Saccharomyces cerevisiae PHO87, Inorganic phosphate transporter PHO87 [P25360]

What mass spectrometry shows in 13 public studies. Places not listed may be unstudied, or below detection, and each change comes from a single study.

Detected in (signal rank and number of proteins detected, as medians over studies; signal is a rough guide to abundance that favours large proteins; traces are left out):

cultured cells: rank 2200 of 3800 (9 studies, middle half 1400 to 2700)

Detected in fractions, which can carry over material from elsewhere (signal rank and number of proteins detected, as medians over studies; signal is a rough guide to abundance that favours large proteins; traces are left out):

cultured cells, ER membranes, Elo3 immunoisolation: rank 620 of 2100 (1 study)
cultured cells, ER membranes, Rtn1 immunoisolation: rank 660 of 2300 (1 study)
cultured cells, vacuolar membrane: rank 710 of 2600 (1 study)

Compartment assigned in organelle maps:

plasma membrane: yeast cells

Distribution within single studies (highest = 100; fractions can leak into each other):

fractions of cultured cells: ER membranes, Rtn1 immunoisolation 100, carbonate-washed membranes 41, crude membranes 21, whole 8
fractions of cultured cells: 6,000 g pellet 100, 12,000 g pellet 100, 3,000 g pellet 76, 1,000 g pellet 66, down to 78,000 g pellet 8

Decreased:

nitrogen limitation (C/N 30) vs carbon limitation, in Saccharomyces cerevisiae chemostat cultures at dilution rate 0.2 per hour: 1.5-fold (n=2)
nitrogen limitation (C/N 50) vs carbon limitation, in Saccharomyces cerevisiae chemostat cultures at dilution rate 0.2 per hour: 1.9-fold (n=2)
nitrogen limitation (C/N 115) vs carbon limitation, in Saccharomyces cerevisiae chemostat cultures at dilution rate 0.2 per hour: 1.8-fold (n=2)
Zeocin vs untreated, in arp8 deletion cells, in whole-cell extract of alpha-factor G1-arrested Saccharomyces cerevisiae cells: 1.3-fold (n=3)

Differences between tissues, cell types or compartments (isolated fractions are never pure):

Elo3-isolated ER membranes vs whole cell lysate, in Saccharomyces cerevisiae cells expressing Elo3 bait grown in SCD complete medium: 13-fold higher (n=3)
Rtn1-isolated ER membranes vs whole cell lysate, in Saccharomyces cerevisiae cells expressing Rtn1 bait grown in SCD complete medium: 13-fold higher (n=3)

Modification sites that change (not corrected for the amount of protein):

S220 phosphorylation (P25360): starvation vs exponential growth, in Saccharomyces cerevisiae BY4741 cells: 9-fold lower (n=2)
S223 phosphorylation (P25360): nitrogen starvation vs exponential growth, wild type, in Saccharomyces cerevisiae wild-type cells grown in synthetic dextrose complete medium: 2.5-fold lower (n=6)
S223 phosphorylation (P25360): starvation vs exponential growth, in Saccharomyces cerevisiae BY4741 cells: 12-fold lower (n=2)